**Daphnia magna APZ42_023579, Transmembrane 9 superfamily member**

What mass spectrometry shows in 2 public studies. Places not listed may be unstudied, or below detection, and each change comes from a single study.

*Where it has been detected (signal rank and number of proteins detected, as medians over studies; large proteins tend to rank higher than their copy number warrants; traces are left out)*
- gut | #1100 of 5000 (1 study)
- whole body | #1500 of 4400 (1 study)
- whole organism | #1500 of 2300 (1 study)